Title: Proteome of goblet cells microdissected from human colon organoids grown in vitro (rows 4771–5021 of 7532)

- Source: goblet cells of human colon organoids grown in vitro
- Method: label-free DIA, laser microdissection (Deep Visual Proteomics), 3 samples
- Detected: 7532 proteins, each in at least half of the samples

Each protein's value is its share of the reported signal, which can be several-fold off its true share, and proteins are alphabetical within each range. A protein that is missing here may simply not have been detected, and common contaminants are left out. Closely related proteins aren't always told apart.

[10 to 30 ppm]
{"gene": "AAMP", "protein": "Angio-associated migratory cell protein"}
{"gene": "ABCC4", "protein": "ATP-binding cassette sub-family C member 4"}
{"gene": "ABHD6", "protein": "Monoacylglycerol lipase ABHD6"}
{"gene": "ACAD11", "protein": "Acyl-CoA dehydrogenase family member 11"}
{"gene": "ACSM3", "protein": "Acyl-coenzyme A synthetase ACSM3, mitochondrial"}
{"gene": "ACTR5", "protein": "Actin-related protein 5"}
{"gene": "AFAP1L2", "protein": "Actin filament-associated protein 1-like 2"}
{"gene": "AFG1L", "protein": "AFG1-like ATPase"}
{"gene": "ALOX12", "protein": "Polyunsaturated fatty acid lipoxygenase ALOX12"}
{"gene": "ANAPC10", "protein": "Anaphase-promoting complex subunit 10"}
{"gene": "ANKRD28", "protein": "Serine/threonine-protein phosphatase 6 regulatory ankyrin repeat subunit A"}
{"gene": "ANKS6", "protein": "Ankyrin repeat and SAM domain-containing protein 6"}
{"gene": "ARID4A", "protein": "AT-rich interactive domain-containing protein 4A"}
{"gene": "ASB9", "protein": "Ankyrin repeat and SOCS box protein 9"}
{"gene": "ASCC1", "protein": "Activating signal cointegrator 1 complex subunit 1"}
{"gene": "ASDURF", "protein": "ASNSD1 upstream open reading frame protein"}
{"gene": "ATP10B", "protein": "Phospholipid-transporting ATPase VB"}
{"gene": "AURKA", "protein": "Aurora kinase A"}
{"gene": "B3GNT2", "protein": "N-acetyllactosaminide beta-1,3-N-acetylglucosaminyltransferase 2"}
{"gene": "BAG1", "protein": "BAG family molecular chaperone regulator 1"}
{"gene": "BAZ2A", "protein": "Bromodomain adjacent to zinc finger domain protein 2A"}
{"gene": "BCL7A", "protein": "B-cell CLL/lymphoma 7 protein family member A"}
{"gene": "BRAT1", "protein": "Integrator complex assembly factor BRAT1"}
{"gene": "C2orf49", "protein": "Ashwin"}
{"gene": "C5orf22", "protein": "UPF0489 protein C5orf22"}
{"gene": "C6orf132", "protein": "Uncharacterized protein C6orf132"}
{"gene": "C8orf82", "protein": "UPF0598 protein C8orf82"}
{"gene": "CADM1", "protein": "Cell adhesion molecule 1"}
{"gene": "CAPN7", "protein": "Calpain-7"}
{"gene": "CBLC", "protein": "E3 ubiquitin-protein ligase CBL-C"}
{"gene": "CCDC134", "protein": "Coiled-coil domain-containing protein 134"}
{"gene": "CDC23", "protein": "Cell division cycle protein 23 homolog"}
{"gene": "CDK4", "protein": "Cyclin-dependent kinase 4"}
{"gene": "CDKN2AIPNL", "protein": "CDKN2AIP N-terminal-like protein"}
{"gene": "CHD8", "protein": "Chromodomain-helicase-DNA-binding protein 8"}
{"gene": "CHTF18", "protein": "Chromosome transmission fidelity protein 18 homolog"}
{"gene": "CHURC1", "protein": "Protein Churchill"}
{"gene": "CLK3", "protein": "Dual specificity protein kinase CLK3"}
{"gene": "CMC2", "protein": "COX assembly mitochondrial protein 2 homolog"}
{"gene": "CNBP", "protein": "CCHC-type zinc finger nucleic acid binding protein"}
{"gene": "CNOT4", "protein": "CCR4-NOT transcription complex subunit 4"}
{"gene": "CNOT7", "protein": "CCR4-NOT transcription complex subunit 7"}
{"gene": "COL5A1", "protein": "Collagen alpha-1(V) chain"}
{"gene": "COL6A1", "protein": "Collagen alpha-1(VI) chain"}
{"gene": "CREG1", "protein": "Protein CREG1"}
{"gene": "CTDSP1", "protein": "Carboxy-terminal domain RNA polymerase II polypeptide A small phosphatase 1"}
{"gene": "CTSA", "protein": "Lysosomal protective protein"}
{"gene": "CTSH", "protein": "Pro-cathepsin H"}
{"gene": "CTU1", "protein": "Cytoplasmic tRNA 2-thiolation protein 1"}
{"gene": "CWC22", "protein": "Pre-mRNA-splicing factor CWC22 homolog"}
{"gene": "CWC25", "protein": "Pre-mRNA-splicing factor CWC25 homolog"}
{"gene": "CYP2A7", "protein": "Cytochrome P450 2A7"}
{"gene": "DAGLB", "protein": "Diacylglycerol lipase-beta"}
{"gene": "DENND10", "protein": "DENN domain-containing protein 10"}
{"gene": "DHRS11", "protein": "Dehydrogenase/reductase SDR family member 11"}
{"gene": "DHX29", "protein": "ATP-dependent RNA helicase DHX29"}
{"gene": "DNAJB12", "protein": "DnaJ homolog subfamily B member 12"}
{"gene": "DPY19L1", "protein": "Isoform of Q2PZI1, Probable C-mannosyltransferase DPY19L1"}
{"gene": "DUSP12", "protein": "Dual specificity protein phosphatase 12"}
{"gene": "EBAG9", "protein": "Receptor-binding cancer antigen expressed on SiSo cells"}
{"gene": "ECHDC2", "protein": "Enoyl-CoA hydratase domain-containing protein 2, mitochondrial"}
{"gene": "EEF1AKMT4-ECE2", "protein": "EEF1AKMT4-ECE2 readthrough transcript protein"}
{"gene": "EEF2K", "protein": "Eukaryotic elongation factor 2 kinase"}
{"gene": "EHBP1", "protein": "EH domain-binding protein 1"}
{"gene": "EML3", "protein": "Echinoderm microtubule-associated protein-like 3"}
{"gene": "EPHA1", "protein": "Ephrin type-A receptor 1"}
{"gene": "ERBB3", "protein": "Receptor tyrosine-protein kinase erbB-3"}
{"gene": "ERLEC1", "protein": "Endoplasmic reticulum lectin 1"}
{"gene": "ESF1", "protein": "ESF1 homolog"}
{"gene": "FAM83G", "protein": "Protein FAM83G"}
{"gene": "FAR2", "protein": "Fatty acyl-CoA reductase 2"}
{"gene": "FLVCR1", "protein": "Choline/ethanolamine transporter FLVCR1"}
{"gene": "FRG1", "protein": "Protein FRG1"}
{"gene": "FRMD8", "protein": "FERM domain-containing protein 8"}
{"gene": "FUCA2", "protein": "Plasma alpha-L-fucosidase"}
{"gene": "FXN", "protein": "Frataxin, mitochondrial"}
{"gene": "GDE1", "protein": "Glycerophosphodiester phosphodiesterase 1"}
{"gene": "GGT7", "protein": "Glutathione hydrolase 7"}
{"gene": "GINS4", "protein": "DNA replication complex GINS protein SLD5"}
{"gene": "GLMN", "protein": "Glomulin"}
{"gene": "GMEB2", "protein": "Glucocorticoid modulatory element-binding protein 2"}
{"gene": "GRN", "protein": "Progranulin"}
{"gene": "GSPT2", "protein": "Eukaryotic peptide chain release factor GTP-binding subunit ERF3B"}
{"gene": "HAAO", "protein": "3-hydroxyanthranilate 3,4-dioxygenase"}
{"gene": "HAUS6", "protein": "HAUS augmin-like complex subunit 6"}
{"gene": "HMOX1", "protein": "Heme oxygenase 1"}
{"gene": "HOMEZ", "protein": "Homeobox and leucine zipper protein Homez"}
{"gene": "INSR", "protein": "Insulin receptor"}
{"gene": "INTS12", "protein": "Integrator complex subunit 12"}
{"gene": "INTS14", "protein": "Integrator complex subunit 14"}
{"gene": "IPO11", "protein": "Importin-11"}
{"gene": "IRGQ", "protein": "Immunity-related GTPase family Q protein"}
{"gene": "KANK2", "protein": "KN motif and ankyrin repeat domain-containing protein 2"}
{"gene": "KAT8", "protein": "Histone acetyltransferase KAT8"}
{"gene": "KDM2A", "protein": "Lysine-specific demethylase 2A"}
{"gene": "KIF11", "protein": "Kinesin-like protein KIF11"}
{"gene": "KLHDC4", "protein": "Kelch domain-containing protein 4"}
{"gene": "KLK12", "protein": "Kallikrein-12"}
{"gene": "LAMA3", "protein": "Laminin subunit alpha-3"}
{"gene": "LAMTOR2", "protein": "Ragulator complex protein LAMTOR2"}
{"gene": "LDB1", "protein": "LIM domain-binding protein 1"}
{"gene": "LIPG", "protein": "Endothelial lipase"}
{"gene": "LPCAT1", "protein": "Lysophosphatidylcholine acyltransferase 1"}
{"gene": "MAST2", "protein": "Microtubule-associated serine/threonine-protein kinase 2"}
{"gene": "MBD3", "protein": "Methyl-CpG-binding domain protein 3"}
{"gene": "MCC", "protein": "Colorectal mutant cancer protein"}
{"gene": "MED23", "protein": "Mediator of RNA polymerase II transcription subunit 23"}
{"gene": "MED25", "protein": "Mediator of RNA polymerase II transcription subunit 25"}
{"gene": "MGMT", "protein": "Methylated-DNA--protein-cysteine methyltransferase"}
{"gene": "MIER1", "protein": "Mesoderm induction early response protein 1"}
{"gene": "MORC2", "protein": "ATPase MORC2"}
{"gene": "MPZL2", "protein": "Myelin protein zero-like protein 2"}
{"gene": "MROH1", "protein": "Maestro heat-like repeat-containing protein family member 1"}
{"gene": "MRPS17", "protein": "Small ribosomal subunit protein uS17m"}
{"gene": "MT-ND4", "protein": "NADH-ubiquinone oxidoreductase chain 4"}
{"gene": "MTFP1", "protein": "Mitochondrial fission process protein 1"}
{"gene": "MTHFR", "protein": "Methylenetetrahydrofolate reductase (NADPH)"}
{"gene": "MTPAP", "protein": "Poly(A) RNA polymerase, mitochondrial"}
{"gene": "MTRES1", "protein": "Mitochondrial transcription rescue factor 1"}
{"gene": "MUC5AC", "protein": "Mucin-5AC"}
{"gene": "MZB1", "protein": "Marginal zone B- and B1-cell-specific protein"}
{"gene": "NEO1", "protein": "Neogenin"}
{"gene": "NF1", "protein": "Neurofibromin"}
{"gene": "NFIB", "protein": "Nuclear factor 1 B-type"}
{"gene": "NFKBIA", "protein": "NF-kappa-B inhibitor alpha"}
{"gene": "NHERF4", "protein": "Na(+)/H(+) exchange regulatory cofactor NHE-RF4"}
{"gene": "NID2", "protein": "Nidogen-2"}
{"gene": "NOL12", "protein": "Nucleolar protein 12"}
{"gene": "NPEPL1", "protein": "Probable aminopeptidase NPEPL1"}
{"gene": "NTHL1", "protein": "Endonuclease III-like protein 1"}
{"gene": "NUBP1", "protein": "Cytosolic Fe-S cluster assembly factor NUBP1"}
{"gene": "NUDT15", "protein": "Nucleotide triphosphate diphosphatase NUDT15"}
{"gene": "NUDT3", "protein": "Diphosphoinositol polyphosphate phosphohydrolase 1"}
{"gene": "OAF", "protein": "Out at first protein homolog"}
{"gene": "OPRPN", "protein": "Opiorphin prepropeptide"}
{"gene": "ORC4", "protein": "Origin recognition complex subunit 4"}
{"gene": "PABIR1", "protein": "PPP2R1A-PPP2R2A-interacting phosphatase regulator 1"}
{"gene": "PALS1", "protein": "Protein PALS1"}
{"gene": "PATJ", "protein": "InaD-like protein"}
{"gene": "PAXBP1", "protein": "PAX3- and PAX7-binding protein 1"}
{"gene": "PCF11", "protein": "Pre-mRNA cleavage complex 2 protein Pcf11"}
{"gene": "PDE4DIP", "protein": "Myomegalin"}
{"gene": "PDP1", "protein": "[Pyruvate dehydrogenase [acetyl-transferring]]-phosphatase 1, mitochondrial"}
{"gene": "PDPR", "protein": "Pyruvate dehydrogenase phosphatase regulatory subunit, mitochondrial"}
{"gene": "PDRG1", "protein": "p53 and DNA damage-regulated protein 1"}
{"gene": "PDZD11", "protein": "PDZ domain-containing protein 11"}
{"gene": "PDZK1", "protein": "Na(+)/H(+) exchange regulatory cofactor NHE-RF3"}
{"gene": "PEA15", "protein": "Astrocytic phosphoprotein PEA-15"}
{"gene": "PGGT1B", "protein": "Geranylgeranyl transferase type-1 subunit beta"}
{"gene": "PGM5", "protein": "Phosphoglucomutase-like protein 5"}
{"gene": "PHACTR4", "protein": "Phosphatase and actin regulator 4"}
{"gene": "PHC2", "protein": "Polyhomeotic-like protein 2"}
{"gene": "PHIP", "protein": "PH-interacting protein"}
{"gene": "PIEZO1", "protein": "Piezo-type mechanosensitive ion channel component 1"}
{"gene": "PLBD1", "protein": "Phospholipase B-like 1"}
{"gene": "PLD3", "protein": "5'-3' exonuclease PLD3"}
{"gene": "PLEKHF2", "protein": "Pleckstrin homology domain-containing family F member 2"}
{"gene": "PLIN2", "protein": "Perilipin-2"}
{"gene": "PLTP", "protein": "Phospholipid transfer protein"}
{"gene": "PNO1", "protein": "RNA-binding protein PNO1"}
{"gene": "POLD4", "protein": "DNA polymerase delta subunit 4"}
{"gene": "POLG", "protein": "DNA polymerase subunit gamma-1"}
{"gene": "POLR1F", "protein": "DNA-directed RNA polymerase I subunit RPA43"}
{"gene": "POLR3F", "protein": "DNA-directed RNA polymerase III subunit RPC6"}
{"gene": "PPOX", "protein": "Protoporphyrinogen oxidase"}
{"gene": "PPP1R16A", "protein": "Protein phosphatase 1 regulatory subunit 16A"}
{"gene": "PPP1R9A", "protein": "Neurabin-1"}
{"gene": "PPP4R2", "protein": "Serine/threonine-protein phosphatase 4 regulatory subunit 2"}
{"gene": "PRORP", "protein": "Mitochondrial ribonuclease P catalytic subunit"}
{"gene": "PRR4", "protein": "Isoform of P02810, Proline-rich protein 4"}
{"gene": "PSRC1", "protein": "Proline/serine-rich coiled-coil protein 1"}
{"gene": "PTPMT1", "protein": "Phosphatidylglycerophosphatase and protein-tyrosine phosphatase 1"}
{"gene": "PTPRH", "protein": "Receptor-type tyrosine-protein phosphatase H"}
{"gene": "QRSL1", "protein": "Glutamyl-tRNA(Gln) amidotransferase subunit A, mitochondrial"}
{"gene": "QTRT2", "protein": "Queuine tRNA-ribosyltransferase accessory subunit 2"}
{"gene": "RAB33B", "protein": "Ras-related protein Rab-33B"}
{"gene": "RAD1", "protein": "Cell cycle checkpoint protein RAD1"}
{"gene": "RAI1", "protein": "Retinoic acid-induced protein 1"}
{"gene": "RANGRF", "protein": "Ran guanine nucleotide release factor"}
{"gene": "RAP1GAP2", "protein": "Rap1 GTPase-activating protein 2"}
{"gene": "RASSF7", "protein": "Ras association domain-containing protein 7"}
{"gene": "RAVER2", "protein": "Ribonucleoprotein PTB-binding 2"}
{"gene": "RB1", "protein": "Retinoblastoma-associated protein"}
{"gene": "RBM5", "protein": "RNA-binding protein 5"}
{"gene": "RDH10", "protein": "Retinol dehydrogenase 10"}
{"gene": "REEP4", "protein": "Receptor expression-enhancing protein 4"}
{"gene": "REP15", "protein": "Rab15 effector protein"}
{"gene": "RFC1", "protein": "Replication factor C subunit 1"}
{"gene": "RFX3", "protein": "Transcription factor RFX3"}
{"gene": "RGS10", "protein": "Regulator of G-protein signaling 10"}
{"gene": "RIDA", "protein": "2-iminobutanoate/2-iminopropanoate deaminase"}
{"gene": "RIN2", "protein": "Ras and Rab interactor 2"}
{"gene": "RIOK3", "protein": "Serine/threonine-protein kinase RIO3"}
{"gene": "RIOX2", "protein": "Ribosomal oxygenase 2"}
{"gene": "RNF2", "protein": "E3 ubiquitin-protein ligase RING2"}
{"gene": "RSRC1", "protein": "Serine/Arginine-related protein 53"}
{"gene": "SDR9C7", "protein": "Short-chain dehydrogenase/reductase family 9C member 7"}
{"gene": "SEC22A", "protein": "Vesicle-trafficking protein SEC22a"}
{"gene": "SEMA4G", "protein": "Semaphorin-4G"}
{"gene": "SEMG1", "protein": "Semenogelin-1"}
{"gene": "SERPINA12", "protein": "Serpin A12"}
{"gene": "SFSWAP", "protein": "Splicing factor, suppressor of white-apricot homolog"}
{"gene": "SH3PXD2A", "protein": "SH3 and PX domain-containing protein 2A"}
{"gene": "SHANK2", "protein": "SH3 and multiple ankyrin repeat domains protein 2"}
{"gene": "SLC17A5", "protein": "Sialin"}
{"gene": "SLC33A1", "protein": "Acetyl-coenzyme A transporter 1"}
{"gene": "SLC35E1", "protein": "Solute carrier family 35 member E1"}
{"gene": "SLC4A1", "protein": "Band 3 anion transport protein"}
{"gene": "SLC9A1", "protein": "Sodium/hydrogen exchanger 1"}
{"gene": "SPC24", "protein": "Kinetochore protein Spc24"}
{"gene": "SPON1", "protein": "Spondin-1"}
{"gene": "STXBP1", "protein": "Syntaxin-binding protein 1"}
{"gene": "SUGP1", "protein": "SURP and G-patch domain-containing protein 1"}
{"gene": "SYNPO2", "protein": "Synaptopodin-2"}
{"gene": "TBC1D10B", "protein": "TBC1 domain family member 10B"}
{"gene": "TBK1", "protein": "Serine/threonine-protein kinase TBK1"}
{"gene": "TCP11L2", "protein": "T-complex protein 11-like protein 2"}
{"gene": "TDRD3", "protein": "Tudor domain-containing protein 3"}
{"gene": "TEAD1", "protein": "Transcriptional enhancer factor TEF-1"}
{"gene": "TMCC1", "protein": "Transmembrane and coiled-coil domains protein 1"}
{"gene": "TMCO4", "protein": "Transmembrane and coiled-coil domain-containing protein 4"}
{"gene": "TMEM167A", "protein": "Protein kish-A"}
{"gene": "TMEM59", "protein": "Transmembrane protein 59"}
{"gene": "TMPRSS4", "protein": "Transmembrane protease serine 4"}
{"gene": "TNPO2", "protein": "Transportin-2"}
{"gene": "TRAPPC6B", "protein": "Trafficking protein particle complex subunit 6B"}
{"gene": "TRIM32", "protein": "E3 ubiquitin-protein ligase TRIM32"}
{"gene": "TRIM4", "protein": "E3 ubiquitin-protein ligase TRIM4"}
{"gene": "TRRAP", "protein": "Transformation/transcription domain-associated protein"}
{"gene": "TSPAN14", "protein": "Tetraspanin-14"}
{"gene": "TXLNG", "protein": "Gamma-taxilin"}
{"gene": "TYK2", "protein": "Non-receptor tyrosine-protein kinase TYK2"}
{"gene": "UAP1L1", "protein": "UDP-N-acetylhexosamine pyrophosphorylase-like protein 1"}
{"gene": "UBE2J1", "protein": "Ubiquitin-conjugating enzyme E2 J1"}
{"gene": "UBFD1", "protein": "Ubiquitin domain-containing protein UBFD1"}
{"gene": "UBIAD1", "protein": "UbiA prenyltransferase domain-containing protein 1"}
{"gene": "UEVLD", "protein": "Ubiquitin-conjugating enzyme E2 variant 3"}
{"gene": "USP40", "protein": "Ubiquitin carboxyl-terminal hydrolase 40"}
{"gene": "VAV2", "protein": "Guanine nucleotide exchange factor VAV2"}
{"gene": "VPS39", "protein": "Vam6/Vps39-like protein"}
{"gene": "VRK3", "protein": "Serine/threonine-protein kinase VRK3"}
{"gene": "WDR37", "protein": "WD repeat-containing protein 37"}
{"gene": "WDR74", "protein": "WD repeat-containing protein 74"}
{"gene": "WDR89", "protein": "WD repeat-containing protein 89"}
{"gene": "YOD1", "protein": "Ubiquitin thioesterase OTU1"}
{"gene": "YTHDC2", "protein": "3'-5' RNA helicase YTHDC2"}
{"gene": "ZFAND1", "protein": "AN1-type zinc finger protein 1"}
{"gene": "ZFAND6", "protein": "AN1-type zinc finger protein 6"}
{"gene": "ZFP91", "protein": "E3 ubiquitin-protein ligase ZFP91"}
{"gene": "ZMYM3", "protein": "Zinc finger MYM-type protein 3"}
{"gene": "ZNF318", "protein": "Zinc finger protein 318"}